XP_020954569.1, ras GTPase-activating-like protein IQGAP1, Sus scrofa

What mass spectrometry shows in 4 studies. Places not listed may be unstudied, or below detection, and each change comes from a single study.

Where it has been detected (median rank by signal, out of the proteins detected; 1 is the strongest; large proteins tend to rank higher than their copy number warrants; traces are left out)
- maxillary alveolar bone; rank 120 of 430 (1 study)
- muscle satellite cells; rank 320 of 2700 (1 study)
- mandibular alveolar bone; rank 150 of 400 (1 study)
- skeletal muscle (thigh); rank 500 of 1700 (1 study)
- skeletal muscle (upper arm); rank 520 of 1600 (1 study)
- heart; rank 550 of 1700 (1 study)

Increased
- skeletal muscle of domestic pigs; DMD exon 52 deletion vs wild type, younger than 1 week: 6.7-fold (n=4)